== UBE2B, Ubiquitin-conjugating enzyme E2 B in Sus scrofa ==

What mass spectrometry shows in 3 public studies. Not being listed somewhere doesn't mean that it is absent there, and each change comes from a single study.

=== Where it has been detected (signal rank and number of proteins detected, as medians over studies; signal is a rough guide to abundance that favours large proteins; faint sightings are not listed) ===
longissimus dorsi muscle | no. 3200 of 5100 (1 study)
lung | no. 4000 of 6100 (1 study)
pancreatic ductal organoids | no. 5000 of 8300 (1 study)

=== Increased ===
6 months vs 0 months old, large-body Lijiang pigs — longissimus dorsi muscle of large-body Lijiang pigs — 1.8x (n=3)